Papss2, Bifunctional 3'-phosphoadenosine 5'-phosphosulfate synthase 2, Mus musculus [O88428]

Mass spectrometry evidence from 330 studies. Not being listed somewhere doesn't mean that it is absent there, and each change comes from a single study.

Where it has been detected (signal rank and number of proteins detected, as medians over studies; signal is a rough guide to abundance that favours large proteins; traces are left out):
  cecum — rank 32 of 4200 (1 study)
  intestinal crypts — rank 150 of 4100 (1 study)
  colon absorptive progenitor cells — rank 98 of 1600 (1 study)
  proximal colon — rank 290 of 5900 (1 study)
  intestine — rank 330 of 6000 (4 studies, 56 to 2400)
  nucleus pulposus — rank 310 of 4300 (1 study)
  distal colon — rank 390 of 6000 (1 study)
  large intestine — rank 460 of 7300 (1 study)
  peritoneal mast cells — rank 380 of 4700 (1 study)
  colon epithelial cells — rank 430 of 5800 (4 studies, 360 to 810)
  colon secretory progenitor cells — rank 200 of 1100 (1 study)
  colon enterocytes — rank 240 of 1500 (1 study)
  colon crypt stem cells — rank 240 of 1600 (1 study)
  gastric epithelial cells — rank 460 of 4400 (1 study)
  granulosa cells — rank 420 of 3200 (1 study)
  pancreatic islets — rank 570 of 5700 (6 studies, 340 to 670)
  colonic mucus — rank 300 of 1500 (1 study)
  colon (Mus musculus with Citrobacter rodentium) — rank 530 of 4700 (1 study)
  kidney — rank 540 of 4800 (28 studies, middle half 310 to 730)
  small intestine — rank 560 of 5200 (3 studies, 17 to 870)
  mast cells — rank 640 of 6600 (1 study)
  MIN6 cells — rank 650 of 5600 (2 studies, 520 to 780)
  intestinal epithelial cells — rank 770 of 7300 (1 study)
  kidney (Mus musculus with Mouse kidney parvovirus) — rank 420 of 2100 (1 study)
  liver — rank 640 of 4500 (94 studies, middle half 400 to 810)
  podocytes — rank 840 of 7400 (1 study)
  jejunum — rank 670 of 4500 (4 studies, 56 to 1300)
  bone marrow inflammatory monocytes — rank 830 of 6700 (1 study)
  Hoxb8 progenitor cells — rank 730 of 4800 (1 study)
  colon — rank 650 of 3300 (12 studies, middle half 550 to 930)
  colon epithelium (Mus musculus with Citrobacter rodentium) — rank 900 of 6300 (1 study)
  kidney tubules — rank 890 of 6100 (2 studies, 800 to 990)
  stomach — rank 1000 of 7700 (3 studies, 560 to 2200)
  intestinal juice — rank 240 of 370 (1 study)
  hematopoietic progenitor cells — rank 1000 of 6600 (1 study)
  ileum — rank 820 of 3800 (2 studies, 760 to 870)
  cecal contents (microbial community with Mus musculus) — rank 580 of 1800 (1 study)
  lacrimal gland — rank 520 of 1500 (1 study)
  bone marrow monocytes — rank 920 of 4100 (1 study)
  AML cells — rank 1100 of 5600 (1 study)
  urine — rank 700 of 2000 (1 study)
  kidney cortex — rank 690 of 1700 (2 studies, 370 to 1000)
  forepaw — rank 990 of 3500 (1 study)
  intestinal organoids — rank 1300 of 5300 (2 studies, 980 to 1600)
  NIH-3T3 cells — rank 1200 of 4600 (6 studies, 480 to 2700)
  pericytes — rank 1300 of 5000 (1 study)
  spinal cord macrophages — rank 1800 of 8400 (1 study)
  liver sinusoidal endothelial cells — rank 1600 of 6500 (1 study)
  subcutaneous adipose tissue — rank 1600 of 6200 (2 studies)
  fibroblasts — rank 1800 of 7900 (1 study)
  hepatocytes — rank 1500 of 5300 (4 studies, 610 to 2200)
  cardiac outflow tract — rank 1600 of 6200 (1 study)
  small intestine epithelium — rank 1400 of 4200 (2 studies, 1100 to 1700)
  primary hepatocytes — rank 1600 of 4900 (2 studies, 1000 to 2100)
  subcutaneous white adipose tissue — rank 1700 of 6100 (3 studies, 1400 to 2400)
  preosteoclasts — rank 1700 of 5600 (1 study)
  ovary — rank 1900 of 6900 (2 studies)
  abscess interface (Mus musculus with Staphylococcus aureus) — rank 1100 of 2200 (1 study)
  epididymal white adipose tissue — rank 1800 of 5500 (4 studies, 1200 to 2500)
  tenocytes — rank 2000 of 6200 (1 study)
  cecal submucosal edema — rank 1200 of 2100 (1 study)
  gonadal adipose tissue — rank 2100 of 6400 (1 study)
  Hoxb8-derived neutrophils — rank 1600 of 3900 (1 study)
  visceral adipose tissue — rank 2100 of 6300 (2 studies, 2000 to 2200)
  thoracic aorta — rank 2400 of 7900 (1 study)
  embryonic fibroblasts — rank 2200 of 6500 (16 studies, middle half 1800 to 3300)
  bone marrow-derived dendritic cells (Mus musculus with Murine coronavirus) — rank 1400 of 2600 (1 study)
  lung neutrophils — rank 1800 of 4200 (1 study)
  calvarial osteoblasts — rank 1900 of 4800 (1 study)
  adipose tissue — rank 2200 of 6500 (1 study)
  glomerulus — rank 2000 of 5100 (4 studies, 920 to 3700)
  cortical astrocytes — rank 2300 of 6500 (1 study)
  iKras PDAC cells — rank 2100 of 5100 (1 study)
  ear dermis — rank 1300 of 2000 (1 study)
  lung — rank 2400 of 6300 (14 studies, middle half 1800 to 2700)
  bone marrow-derived dendritic cells — rank 1700 of 2900 (2 studies, 1500 to 1800)
  sciatic nerve — rank 2600 of 7000 (3 studies, 2300 to 2800)
  pancreatic cancer cells — rank 2700 of 7100 (1 study)
  midbrain — rank 2300 of 5100 (1 study)
  Hoxb8-FL cells — rank 1700 of 2600 (1 study)
  saliva — rank 1700 of 2700 (1 study)
  NCU10K cells — rank 2000 of 3600 (1 study)
  peritoneal exudate cells — rank 2300 of 4700 (1 study)
  heart — rank 2400 of 5200 (6 studies, 1000 to 3700)
  embryonic stem cells — rank 2800 of 6400 (3 studies, 2700 to 5300)
  cardiomyocytes — rank 2600 of 5500 (1 study)
  astrocytes — rank 2900 of 6800 (2 studies, 1400 to 4400)
  submandibular gland — rank 2200 of 3600 (1 study)
  lung adenocarcinoma cells — rank 2700 of 5500 (1 study)
  paw skin — rank 3000 of 6900 (2 studies, 2700 to 3400)
  bone marrow-derived macrophages — rank 2900 of 6300 (4 studies, 1300 to 3500)
  lineage-negative bone marrow cells — rank 2300 of 4000 (1 study)
  bone marrow — rank 3200 of 7600 (2 studies, 2200 to 4200)
  diaphragm — rank 2900 of 6100 (1 study)
  cortical cultures — rank 2400 of 4200 (1 study)
  gonadal white adipocytes — rank 3300 of 7600 (1 study)
  bone marrow neutrophils — rank 2400 of 4100 (2 studies, 2000 to 2900)
  tendon — rank 2400 of 3600 (1 study)
  blood progenitor cells — rank 3700 of 8300 (1 study)
  forebrain — rank 3600 of 7600 (1 study)
  heart left ventricle — rank 3000 of 5100 (2 studies, 2900 to 3100)
  right atrium — rank 3100 of 5500 (2 studies, 3100 to 3200)
  kidney glomerulus — rank 4100 of 8800 (1 study)
  left ventricle — rank 3100 of 4900 (1 study)
  embryo head — rank 3800 of 7400 (1 study)
  left atrium — rank 3200 of 5300 (2 studies, 3000 to 3400)
  right ventricle — rank 3100 of 5100 (1 study)
  quadriceps muscle — rank 2800 of 4000 (1 study)
  spleen — rank 3900 of 7800 (6 studies, 2100 to 4700)
  striatum — rank 3600 of 6500 (5 studies, 2000 to 4700)
  thymus — rank 3400 of 5800 (2 studies, 2100 to 4800)
  blood myeloid cells — rank 3500 of 6000 (1 study)
  glomeruli — rank 4500 of 9700 (1 study)
  lung fibroblasts — rank 3900 of 7100 (1 study)
  brown adipose tissue — rank 3200 of 4700 (5 studies, 1700 to 3500)
  pancreatic cancer organoids — rank 3400 of 5100 (1 study)
  brain — rank 3900 of 6800 (12 studies, middle half 2900 to 4600)
  pancreas — rank 4100 of 7400 (2 studies, 4000 to 4300)
  nucleus accumbens — rank 3600 of 5400 (1 study)
  cancer-associated fibroblasts — rank 3700 of 5500 (1 study)
  skeletal muscle — rank 4500 of 7500 (2 studies, 3500 to 5400)
  lung tumor — rank 3900 of 5500 (1 study)
  hippocampus — rank 4000 of 6000 (7 studies, 3000 to 5400)
  forearm bone — rank 4200 of 6400 (1 study)
  NSC-34 cells — rank 4200 of 6300 (1 study)
  microglia — rank 4600 of 7400 (1 study)
  cerebral cortex — rank 4600 of 7200 (3 studies, 3100 to 4700)
  Th2 cells — rank 4600 of 7100 (1 study)
  prefrontal cortex — rank 4400 of 6400 (1 study)
  hypothalamus — rank 4400 of 6300 (3 studies, 1400 to 4900)
  peritoneal macrophages — rank 4700 of 6800 (1 study)
  T cells — rank 5200 of 7400 (1 study)
  hepatoma cells — rank 5600 of 8600 (1 study)
  spinal cord stem cell cultures — rank 5300 of 7700 (1 study)

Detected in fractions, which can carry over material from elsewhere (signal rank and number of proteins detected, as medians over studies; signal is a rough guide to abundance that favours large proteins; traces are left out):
  MIN6 cells, extracellular vesicles — rank 37 of 1100 (1 study)
  intestinal organoids, mitochondria — rank 80 of 2700 (1 study)
  liver, cytoplasm — rank 240 of 6600 (1 study)
  liver, nuclear extract — rank 240 of 6500 (1 study)
  liver, post-nuclear supernatant — rank 300 of 3800 (1 study)
  kidney, nuclear extract — rank 420 of 7200 (1 study)
  small intestine, extracellular vesicles — rank 160 of 900 (1 study)
  liver, extracellular matrix — rank 400 of 2800 (1 study)
  liver, extracellular vesicles — rank 310 of 1400 (1 study)
  MIN6 cells, culture medium — rank 320 of 1100 (1 study)
  bone marrow, cytoplasm — rank 910 of 7300 (1 study)
  primary hepatocytes, culture medium — rank 580 of 2900 (1 study)
  embryonic fibroblasts, cytoplasm — rank 500 of 2000 (1 study)
  kidney, extracted fraction — rank 540 of 2300 (1 study)

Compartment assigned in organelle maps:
  cytoplasm — liver

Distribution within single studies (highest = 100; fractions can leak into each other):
  kidney 100, liver 93, brain 22
  kidney 100, thymus 22, spleen 7
  liver 100, kidney 76, brain 31
  large intestine 100, kidney 78, stomach 72, liver 47, down to heart 5
  sciatic nerve 100, paw skin 66, dorsal spinal cord 21, dorsal root ganglion 14

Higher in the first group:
  TLR9 ligand added vs none, in wild-type B cells stimulated with anti-IgM and anti-CD40 — splenic CD23+ B cells from mice, purified and stimulated in vitro — 2.1x (n=4)
  TLR9 ligand added vs none, in Rock1 knockout B cells stimulated with anti-IgM and anti-CD40 — splenic CD23+ B cells from mice, purified and stimulated in vitro — 1.9x (n=4)
  FOXK1 overexpression vs empty vector, both activated with CD3/CD28 for 48 h — primary CD4+ T cells from mice transduced with a Foxk1 vector vs primary CD4+ T cells from mice transduced with an empty vector — 1.9x (n=4)
  CD3/CD28 activation for 48 h vs non-stimulated, empty vector — primary CD4+ T cells from mice transduced with an empty vector — quantified only in Control 48 h (n=4)
  PD184352 (2 uM) vs no inhibitor, both GP33-stimulated for 24 h — CD8 T cells sorted from lymph nodes of P14 TCR-transgenic mice after in vitro peptide stimulation — 6.1x (n=3)
  differentiated enterocyte-like state (Wnt inhibition with IWP-2) vs crypt-like state (Wnt stimulation with CHIR99021) — mini-gut organoids grown from mouse Lgr5+ intestinal stem cells in Matrigel — 32x (n=3)
  differentiated (Wnt inhibition, IWP-2) vs crypt-like (Wnt stimulation, CHIR99021) — mini-gut organoids grown in Matrigel from mouse Lgr5+ intestinal stem cells — 32x (n=3)
  4 weeks vs 1 week of age — kidney of C57BL/6J mice — 3.3x (n=10)
  4 weeks vs 1 week of age — liver of C57BL/6J mice — 1.7x (n=10)
  Neisseria OMVs (50 µg/mL, 24 h) vs PBS — mouse macrophages in culture — 1.5x (n=3)
  LPS (100 ng/ml, 24 h) vs untrained — macrophages differentiated in culture from mouse Hoxb8 progenitors with M-CSF — 1.7x (n=4)
  IL-4 and IL-33 vs untreated — cultured primary mouse mast cells — 1.5x (n=4)
  IgE, IL-4 and IL-33 vs untreated — cultured primary mouse mast cells — 1.9x (n=4)
  cerulein-induced acute pancreatitis vs sham — pancreas of mice — 1.6x (n=6)
  imiquimod with vehicle gel vs vehicle gel only — back skin of adult mice — 1.9x (n=6)
  dietary restriction vs ad libitum feeding — small intestinal crypts of young mice — 1.7x (n=4)
  pathogenic Th2 (TSLP + anti-GITR) vs classical Th2 polarisation, in HDAC1 knockout cells — in vitro polarised CD4+ T cells from spleen and lymph nodes of mice — 2x (n=4)

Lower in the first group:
  GATA-2 -77 enhancer mutant vs wild type — FACS-sorted blood progenitor cells from mice — 3.6x (n=3)
  wild-type C. rodentium-attached cells (6 dpi) vs uninfected — EpCAM+ colonic epithelial cells sorted from distal colon of C57BL/6 mice — 1.9x (n=3)
  CRM12 C. rodentium-attached cells (6 dpi) vs uninfected — EpCAM+ colonic epithelial cells sorted from distal colon of C57BL/6 mice — 2.1x (n=3)
  oxaliplatin (50 uM, 48 h) vs vehicle — cultured dorsal root ganglion explants of adult wild-type mice — 2.1x (n=4)
  oxaliplatin (25 uM, 48 h) vs vehicle — cultured dorsal root ganglion explants of adult wild-type mice — 2.2x (n=4)
  CYLD-deficient vs wild-type, day 3 of reprogramming — mouse embryonic fibroblasts and early iPSC colonies during reprogramming with Yamanaka factors — 1.7x (n=3)
  CYLD-deficient vs wild-type, day 4 of reprogramming — mouse embryonic fibroblasts and early iPSC colonies during reprogramming with Yamanaka factors — 1.6x (n=3)
  day 3 vs day 0 of reprogramming, wild-type — mouse embryonic fibroblasts and early iPSC colonies during reprogramming with Yamanaka factors — 2x (n=3)
  4 weeks high-fat diet then 4 weeks chow vs 8 weeks regular chow — epididymal visceral white adipose tissue of mice — 4x (n=5)
  RDEB vs wild type, 3-4 weeks old — forepaws of mice — 2.4x (n=3)
  day 4 neutrophils vs day 0 progenitors, control cells — neutrophils differentiated from mouse Hoxb8 cells for 4 days vs mouse Hoxb8 cell-derived progenitors, before differentiation — 2.4x (n=3)
  wild-type Citrobacter rodentium infection vs uninfected — intestinal epithelial cells isolated from the colon of mice — 1.4x (n=2)
  AEP knockout vs wild type — kidney lysosomal fractions of mice — 3.9x (n=3)
  unilateral ureteral obstruction vs sham operation — kidney of adult mice — 19x (n=5)
  liver-specific Uox knockout vs control — kidney of mice with hepatocyte-specific Uox deletion and control mice — 1.8x (n=6)
  Apc/Smad4 intestinal cancer cachexia vs wild-type littermates, females — liver of C57BL/6N-background mice — 1.7x (n=2)
  SEKI melanoma xenograft cachexia vs tumour-free controls, females — liver of BALB/c nude mice — 1.4x (n=2)
  hepatocyte Tsc1 knockout with RagA GTP vs wild type — livers of adult female mice after 24 h fasting — 1.6x (n=4)
  high-fat diet with ethanol in drinking water vs untreated — peptidisc membrane protein library from liver of mice — 11x (n=3)
  liver-specific Lonp1 knockout vs wild type — liver of mice — 2.1x (n=3)
  osmotic stress (sucrose 450 mosm/L, 24 h) vs control medium, both Bpgm knockdown — mouse embryonic fibroblast (MEF) cells — 4.2x (n=5)
  Erk1 R84H vs wild-type Erk1, day 1 — NIH3T3 mouse fibroblast stable clones expressing human Erk1 — 1.8x (n=3)
  Erk1 R84S vs wild-type Erk1, day 3 — NIH3T3 mouse fibroblast stable clones expressing human Erk1 — 1.6x (n=3)
  Erk1 R84H vs wild-type Erk1, day 3 — NIH3T3 mouse fibroblast stable clones expressing human Erk1 — 2x (n=3)
  beta-cell Vps41 knockout vs floxed control — pancreatic islets of female mice — 2.2x (n=3)
  IRE1 knockout vs wild type — murine T cells — 1.6x (n=3)

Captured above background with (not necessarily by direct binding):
  astrocyte TurboID pull-down vs tdTomato control pull-down, both PBS-injected — streptavidin pull-downs of biotinylated proteins from cortex of adult mice with astrocyte-specific AAV expression — 3.3x (n=3)
  astrocyte TurboID pull-down vs tdTomato control pull-down, both LPS-injected — streptavidin pull-downs of biotinylated proteins from cortex of adult mice with astrocyte-specific AAV expression — 4x (n=3)

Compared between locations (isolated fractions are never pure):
  tuft cells vs secretory progenitors and deep crypt secretory cells — Mus musculus — 10x lower (n=3)
  cTECs vs mTECs — Mus musculus — 1.9x lower (n=3)
  distal vs proximal colon epithelium — Mus musculus — 4x lower (n=4)
  villi vs crypts, both pair-fed — Mus musculus — 3.7x higher (n=7)
  kidney vs brain — Mus musculus — 4.4x higher (n=2)
  kidney vs brain — Mus musculus — 2.4x higher (n=2)
  kidney vs liver, ZT4 — Mus musculus nuclear extract — 1.8x lower (n=3)
  kidney vs liver, ZT7 — Mus musculus nuclear extract — 1.5x lower (n=3)
  abscess vs cortex, 4 days post infection — Mus musculus — 2.1x lower (n=3)
  Lgr5-high cells vs Lgr5-low cells — Mus musculus — 8.4x lower (n=12)
  liver vs brain — Mus musculus — 4.1x higher (n=2)
  liver vs brain — Mus musculus — 3.2x higher (n=2)
  lung vs kidney — Mus musculus — quantified only in kidney (n=3)
  lung vs liver — Mus musculus membranes — quantified only in Liver untreated (n=3)
  lung vs liver, ZT7 — Mus musculus nuclear extract — 24x lower (n=3)
  lung vs liver, ZT10 — Mus musculus nuclear extract — 32x lower (n=3)
  sorted mast cells vs total peritoneal exudate cells — Mus musculus — 19x higher (n=6)
  pDC vs cDC2 — Mus musculus — 6.3x lower (n=4)
  thymus vs spleen — Mus musculus — 2.4x higher (n=3)